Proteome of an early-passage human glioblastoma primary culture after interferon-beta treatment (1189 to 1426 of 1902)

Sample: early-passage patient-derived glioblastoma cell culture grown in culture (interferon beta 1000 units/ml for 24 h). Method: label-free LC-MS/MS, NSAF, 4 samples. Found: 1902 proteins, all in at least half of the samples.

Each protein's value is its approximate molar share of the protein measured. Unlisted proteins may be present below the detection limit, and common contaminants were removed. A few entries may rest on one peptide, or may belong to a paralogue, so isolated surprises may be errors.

NDUFA4L2, NADH dehydrogenase [ubiquinone] 1 alpha subcomplex subunit 4-like 2: 0.015%
COX5B, Cytochrome c oxidase subunit 5B, mitochondrial: 0.015%
CAT, Catalase: 0.013%
USP14, Ubiquitin carboxyl-terminal hydrolase 14: 0.013%
UQCRFS1, Cytochrome b-c1 complex subunit Rieske, mitochondrial: 0.013%
CLIP1, CAP-Gly domain-containing linker protein 1: 0.013%
DYNLL1, Dynein light chain 1, cytoplasmic: 0.013%
P3H4, Endoplasmic reticulum protein SC65: 0.013%
GPD2, Glycerol-3-phosphate dehydrogenase, mitochondrial: 0.013%
JUP, Junction plakoglobin: 0.013%
CDC42EP1, Cdc42 effector protein 1: 0.013%
ARL1, ADP-ribosylation factor-like protein 1: 0.013%
ARSA, Arylsulfatase A: 0.013%
EIF4H, Eukaryotic translation initiation factor 4H: 0.013%
SEL1L, Protein sel-1 homolog 1: 0.013%
UFL1, E3 UFM1-protein ligase 1: 0.013%
TRIOBP, TRIO and F-actin-binding protein: 0.013%
IFITM1, Interferon-induced transmembrane protein 1: 0.013%
SUCLA2, Succinate--CoA ligase [ADP-forming] subunit beta, mitochondrial: 0.013%
CNPY4, Protein canopy homolog 4: 0.013%
SCCPDH, Saccharopine dehydrogenase-like oxidoreductase: 0.013%
TIMM50, Mitochondrial import inner membrane translocase subunit TIM50: 0.013%
ACP2, Lysosomal acid phosphatase: 0.013%
STX2, Syntaxin-2: 0.013%
NARS1, Asparagine--tRNA ligase, cytoplasmic: 0.013%
ATP1B1, Sodium/potassium-transporting ATPase subunit beta-1: 0.013%
STXBP1, Syntaxin-binding protein 1: 0.013%
RPS28, Small ribosomal subunit protein eS28: 0.013%
SRRT, Serrate RNA effector molecule homolog: 0.013%
TP53I11, Tumor protein p53-inducible protein 11: 0.013%
CD47, Leukocyte surface antigen CD47: 0.013%
PMPCB, Mitochondrial-processing peptidase subunit beta: 0.013%
AK2, Adenylate kinase 2, mitochondrial: 0.013%
LRRC47, Leucine-rich repeat-containing protein 47: 0.013%
NR2C2, Nuclear receptor subfamily 2 group C member 2: 0.013%
ARHGEF2, Rho guanine nucleotide exchange factor 2: 0.013%
MICALL2, MICAL-like protein 2: 0.013%
FKBP11, Peptidyl-prolyl cis-trans isomerase FKBP11: 0.013%
SETSIP, Protein SETSIP: 0.013%
SP140L, Nuclear body protein SP140-like protein: 0.013%
LUC7L2, Putative RNA-binding protein Luc7-like 2: 0.013%
GET3, ATPase GET3: 0.013%
USP7, Ubiquitin carboxyl-terminal hydrolase 7: 0.013%
GATD3, Glutamine amidotransferase-like class 1 domain-containing protein 3, mitochondrial: 0.013%
ANO6, Anoctamin-6: 0.013%
CYRIB, CYFIP-related Rac1 interactor B: 0.013%
STAT2, Signal transducer and activator of transcription 2: 0.013%
H3C15, Histone H3.2: 0.013%
TMTC3, Protein O-mannosyl-transferase TMTC3: 0.013%
RCC1, Regulator of chromosome condensation: 0.013%
NTN4, Netrin-4: 0.013%
TCEAL3, Transcription elongation factor A protein-like 3: 0.013%
MRE11, Double-strand break repair protein MRE11: 0.013%
GLIPR2, Golgi-associated plant pathogenesis-related protein 1: 0.013%
CPSF6, Cleavage and polyadenylation specificity factor subunit 6: 0.013%
TUBA3C, Tubulin alpha-3C/D chain: 0.013%
SAMD9, Sterile alpha motif domain-containing protein 9: 0.013%
SEC24D, Protein transport protein Sec24D: 0.013%
TWF2, Twinfilin-2: 0.013%
RPL36, Large ribosomal subunit protein eL36: 0.013%
TMX4, Thioredoxin-related transmembrane protein 4: 0.013%
GALNT1, Polypeptide N-acetylgalactosaminyltransferase 1: 0.013%
BCLAF1, Bcl-2-associated transcription factor 1: 0.013%
TRAP1, Heat shock protein 75 kDa, mitochondrial: 0.013%
HSPH1, Heat shock protein 105 kDa: 0.013%
PSMB5, Proteasome subunit beta type-5: 0.013%
UFD1, Ubiquitin recognition factor in ER-associated degradation protein 1: 0.013%
FLOT2, Flotillin-2: 0.013%
NSFL1C, NSFL1 cofactor p47: 0.013%
AP1G1, AP-1 complex subunit gamma-1: 0.013%
MAPK1, Mitogen-activated protein kinase 1: 0.013%
U2AF1, Splicing factor U2AF 35 kDa subunit: 0.013%
FADS3, Fatty acid desaturase 3: 0.013%
PPP1R9B, Neurabin-2: 0.013%
HIBADH, 3-hydroxyisobutyrate dehydrogenase, mitochondrial: 0.013%
PLCB3, 1-phosphatidylinositol 4,5-bisphosphate phosphodiesterase beta-3: 0.013%
PSMD12, 26S proteasome non-ATPase regulatory subunit 12: 0.013%
SPCS3, Signal peptidase complex subunit 3: 0.013%
DNM1L, Dynamin-1-like protein: 0.013%
EIF6, Eukaryotic translation initiation factor 6: 0.013%
DDX42, ATP-dependent RNA helicase DDX42: 0.011%
CDC5L, Cell division cycle 5-like protein: 0.011%
PLSCR1, Phospholipid scramblase 1: 0.011%
SARNP, SAP domain-containing ribonucleoprotein: 0.011%
NDUFV3, NADH dehydrogenase [ubiquinone] flavoprotein 3, mitochondrial: 0.011%
RPS29, Small ribosomal subunit protein uS14: 0.011%
OPTN, Optineurin: 0.011%
UBE2N, Ubiquitin-conjugating enzyme E2 N: 0.011%
ACSL4, Long-chain-fatty-acid--CoA ligase 4: 0.011%
PELP1, Proline-, glutamic acid- and leucine-rich protein 1: 0.011%
SAP18, Histone deacetylase complex subunit SAP18: 0.011%
PTPN1, Tyrosine-protein phosphatase non-receptor type 1: 0.011%
STX4, Syntaxin-4: 0.011%
PSAT1, Phosphoserine aminotransferase: 0.011%
HINT2, Adenosine 5'-monophosphoramidase HINT2: 0.011%
DDX6, Probable ATP-dependent RNA helicase DDX6: 0.011%
IDH3A, Isocitrate dehydrogenase [NAD] subunit alpha, mitochondrial: 0.011%
MYO1E, Unconventional myosin-Ie: 0.011%
VPS29, Vacuolar protein sorting-associated protein 29: 0.011%
PPP1R12C, Protein phosphatase 1 regulatory subunit 12C: 0.011%
LUC7L3, Luc7-like protein 3: 0.011%
PRKG1, cGMP-dependent protein kinase 1: 0.011%
H2AZ2, Histone H2A.V: 0.011%
TACC1, Transforming acidic coiled-coil-containing protein 1: 0.011%
LNPEP, Leucyl-cystinyl aminopeptidase: 0.011%
TM9SF2, Transmembrane 9 superfamily member 2: 0.011%
PRKRA, Interferon-inducible double-stranded RNA-dependent protein kinase activator A: 0.011%
EIF5B, Eukaryotic translation initiation factor 5B: 0.011%
INA, Alpha-internexin: 0.011%
RUVBL2, RuvB-like 2: 0.011%
RPL11, Large ribosomal subunit protein uL5: 0.011%
LRRFIP2, Leucine-rich repeat flightless-interacting protein 2: 0.011%
OXTR, Oxytocin receptor: 0.011%
COL16A1, Collagen alpha-1(XVI) chain: 0.011%
RTN2, Reticulon-2: 0.011%
SH3BGRL3, SH3 domain-binding glutamic acid-rich-like protein 3: 0.011%
SPTLC1, Serine palmitoyltransferase 1: 0.011%
UBE2L3, Ubiquitin-conjugating enzyme E2 L3: 0.011%
NDUFV2, NADH dehydrogenase [ubiquinone] flavoprotein 2, mitochondrial: 0.011%
FAM98A, Protein FAM98A: 0.011%
SBDS, Ribosome maturation protein SBDS: 0.011%
NCSTN, Nicastrin: 0.011%
TXN, Thioredoxin: 0.011%
IMPDH2, Inosine-5'-monophosphate dehydrogenase 2: 0.011%
TAF15, TATA-binding protein-associated factor 2N: 0.011%
MGAT1, Alpha-1,3-mannosyl-glycoprotein 2-beta-N-acetylglucosaminyltransferase: 0.011%
MEGF6, Multiple epidermal growth factor-like domains protein 6: 0.011%
EIF1B, Eukaryotic translation initiation factor 1b: 0.011%
SMU1, WD40 repeat-containing protein SMU1: 0.011%
SNRPB, Small nuclear ribonucleoprotein-associated proteins B and B': 0.011%
HSPB6, Heat shock protein beta-6: 0.011%
RAB18, Ras-related protein Rab-18: 0.011%
FADS2, Acyl-CoA 6-desaturase: 0.011%
SF3A3, Splicing factor 3A subunit 3: 0.011%
SLC39A7, Zinc transporter SLC39A7: 0.011%
CYBRD1, Plasma membrane ascorbate-dependent reductase CYBRD1: 0.011%
CD248, Endosialin: 0.011%
PLAUR, Urokinase plasminogen activator surface receptor: 0.011%
CISD2, CDGSH iron-sulfur domain-containing protein 2: 0.011%
OXSR1, Serine/threonine-protein kinase OSR1: 0.011%
NDUFA8, NADH dehydrogenase [ubiquinone] 1 alpha subcomplex subunit 8: 0.011%
RPL37A, Large ribosomal subunit protein eL43: 0.011%
SRP9, Signal recognition particle 9 kDa protein: 0.011%
RPS10P5, Putative ribosomal protein eS10-like: 0.011%
DPM1, Dolichol-phosphate mannosyltransferase subunit 1: 0.011%
RBBP7, Histone-binding protein RBBP7: 0.011%
TCOF1, Treacle protein: 0.011%
NACA, Nascent polypeptide-associated complex subunit alpha, muscle-specific form: 0.011%
SGCD, Delta-sarcoglycan: 0.011%
PLP2, Proteolipid protein 2: 0.011%
PTX3, Pentraxin-related protein PTX3: 0.011%
NAP1L4, Nucleosome assembly protein 1-like 4: 0.011%
EIF3M, Eukaryotic translation initiation factor 3 subunit M: 0.011%
TMEM97, Sigma intracellular receptor 2: 0.011%
COX17, Cytochrome c oxidase copper chaperone: 0.011%
RPL34, Large ribosomal subunit protein eL34: 0.011%
IGFBP3, Insulin-like growth factor-binding protein 3: 0.011%
FXR2, RNA-binding protein FXR2: 0.011%
CDV3, Protein CDV3 homolog: 0.011%
DDAH2, Putative hydrolase DDAH2: 0.011%
GPNMB, Transmembrane glycoprotein NMB: 0.011%
RIGI, Antiviral innate immune response receptor RIG-I: 0.011%
OAS2, 2'-5'-oligoadenylate synthase 2: 0.011%
BPNT2, Golgi-resident adenosine 3',5'-bisphosphate 3'-phosphatase: 0.011%
SLC12A2, Solute carrier family 12 member 2: 0.011%
LGALS9, Galectin-9: 0.011%
CPNE1, Copine-1: 0.011%
PRRC2C, Protein PRRC2C: 0.011%
SEC23IP, SEC23-interacting protein: 0.011%
DHX30, ATP-dependent RNA helicase DHX30: 0.011%
RAB1B, Ras-related protein Rab-1B: 0.011%
SPCS1, Signal peptidase complex subunit 1: 0.011%
SET, Protein SET: 0.011%
FKBP7, Peptidyl-prolyl cis-trans isomerase FKBP7: 0.011%
SNU13, NHP2-like protein 1: 0.011%
OCIAD1, OCIA domain-containing protein 1: 0.011%
GOLIM4, Golgi integral membrane protein 4: 0.011%
FIS1, Mitochondrial fission 1 protein: 0.011%
HMGB1P1, High mobility group protein B1-like 1: 0.011%
OLA1, Obg-like ATPase 1: 0.011%
PYGM, Glycogen phosphorylase, muscle form: 0.011%
PSMB7, Proteasome subunit beta type-7: 0.011%
GNS, N-acetylglucosamine-6-sulfatase: 0.011%
SRSF9, Serine/arginine-rich splicing factor 9: 0.011%
PTRH2, Peptidyl-tRNA hydrolase 2, mitochondrial: 0.011%
CDC37, Hsp90 co-chaperone Cdc37: 0.011%
IQGAP2, Ras GTPase-activating-like protein IQGAP2: 0.011%
SLC20A2, Sodium-dependent phosphate transporter 2: 0.011%
CHMP4B, Charged multivesicular body protein 4b: 0.011%
NAT10, RNA cytidine acetyltransferase: 0.011%
PPA1, Inorganic pyrophosphatase: 0.011%
PITRM1, Presequence protease, mitochondrial: 0.011%
UNC93B1, Protein unc-93 homolog B1: 0.011%
SRSF10, Serine/arginine-rich splicing factor 10: 0.011%
CLPTM1, Putative lipid scramblase CLPTM1: 0.011%
NT5DC3, 5'-nucleotidase domain-containing protein 3: 0.011%
RALA, Ras-related protein Ral-A: 0.011%
TGOLN2, Trans-Golgi network integral membrane protein 2: 0.011%
CCAR2, Cell cycle and apoptosis regulator protein 2: 0.011%
PCBP2, Poly(rC)-binding protein 2: 0.011%
ANKFY1, Rabankyrin-5: 0.011%
LAMTOR2, Ragulator complex protein LAMTOR2: 0.011%
SLC12A4, Solute carrier family 12 member 4: 0.011%
OPA1, Dynamin-like GTPase OPA1, mitochondrial: 0.011%
ABCD3, ATP-binding cassette sub-family D member 3: 0.011%
ETF1, Eukaryotic peptide chain release factor subunit 1: 0.011%
NDUFA2, NADH dehydrogenase [ubiquinone] 1 alpha subcomplex subunit 2: 0.011%
NQO1, NAD(P)H dehydrogenase [quinone] 1: 0.011%
NUDT21, Cleavage and polyadenylation specificity factor subunit 5: 0.011%
OSBPL8, Oxysterol-binding protein-related protein 8: 0.011%
LDHAL6B, L-lactate dehydrogenase A-like 6B: 0.011%
ATAD3C, ATPase family AAA domain-containing protein 3C: 0.011%
ATP6AP1, V-type proton ATPase subunit S1: 0.011%
CSDE1, Cold shock domain-containing protein E1: 0.011%
GIPC1, PDZ domain-containing protein GIPC1: 0.011%
MTHFD1, C-1-tetrahydrofolate synthase, cytoplasmic: 0.011%
HGS, Hepatocyte growth factor-regulated tyrosine kinase substrate: 0.011%
ARHGAP10, Rho GTPase-activating protein 10: 0.011%
LEMD2, LEM domain-containing protein 2: 0.011%
TIA1, Cytotoxic granule associated RNA binding protein TIA1: 0.011%
MRPL12, Large ribosomal subunit protein bL12m: 0.011%
SH3GL1, Endophilin-A2: 0.0095%
TPP2, Tripeptidyl-peptidase 2: 0.0095%
ATIC, Bifunctional purine biosynthesis protein ATIC: 0.0095%
CRYZ, Quinone oxidoreductase: 0.0095%
SEPTIN10, Septin-10: 0.0095%
GRAMD2B, GRAM domain-containing protein 2B: 0.0095%
XRN2, 5'-3' exoribonuclease 2: 0.0095%
ADAM9, Disintegrin and metalloproteinase domain-containing protein 9: 0.0095%
PSMB4, Proteasome subunit beta type-4: 0.0095%
PSMB3, Proteasome subunit beta type-3: 0.0095%
CNDP2, Cytosolic non-specific dipeptidase: 0.0095%
ISOC2, Isochorismatase domain-containing protein 2: 0.0095%
GTF2I, General transcription factor II-I: 0.0095%
MMP14, Matrix metalloproteinase-14: 0.0095%
IER3IP1, Immediate early response 3-interacting protein 1: 0.0095%
TRIP6, Thyroid receptor-interacting protein 6: 0.0095%
METAP2, Methionine aminopeptidase 2: 0.0095%